# Arginyl-tRNA synthetase (RARS1) in Canis lupus [E2QRR5]

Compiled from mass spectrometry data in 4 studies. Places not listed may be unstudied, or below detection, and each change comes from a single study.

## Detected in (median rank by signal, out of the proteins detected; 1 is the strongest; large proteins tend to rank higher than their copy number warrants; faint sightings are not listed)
  MDCK cells (Canis lupus familiaris with Influenza A virus)	no. 280 of 1300 (1 study)
  SI-6 cells (Canis lupus familiaris with Influenza A virus)	no. 330 of 1300 (1 study)
  endothelial colony-forming cells	no. 900 of 7200 (1 study)
  mammary tumor	no. 560 of 2000 (1 study)

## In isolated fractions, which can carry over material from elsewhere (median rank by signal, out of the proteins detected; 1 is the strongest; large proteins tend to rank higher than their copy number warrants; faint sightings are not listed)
  jejunum, mucus	no. 550 of 3500 (1 study)
  ileum, mucus	no. 610 of 3100 (1 study)
  duodenum, mucus	no. 640 of 3300 (1 study)
  distal colon, mucus	no. 850 of 3600 (1 study)
  proximal colon, mucus	no. 930 of 3200 (1 study)